Drosophila melanogaster O-GlcNAcase (Oga)

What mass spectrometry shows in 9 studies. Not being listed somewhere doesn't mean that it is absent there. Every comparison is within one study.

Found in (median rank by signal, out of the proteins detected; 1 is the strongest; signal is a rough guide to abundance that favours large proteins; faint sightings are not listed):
* S2R+ cells | rank 760 of 4200 (1 study)
* midgut | rank 1100 of 2400 (1 study)
* testis | rank 1800 of 5700 (1 study)
* head | rank 2800 of 5300 (3 studies, 740 to 3700)
* prepupa | rank 3200 of 6900 (1 study)

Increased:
* dissected guts of adult male Drosophila melanogaster; P. entomophila infection (16 h) vs uninfected: 1.6× (n=5)
* dissected guts of adult female Drosophila melanogaster; P. entomophila infection (16 h) vs uninfected: 1.5× (n=5)

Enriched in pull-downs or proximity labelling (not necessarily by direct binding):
* immunoprecipitates from synaptosome preparations of adult Drosophila melanogaster heads; anti-BRP immunoprecipitation vs IgG control: 12× (n=4)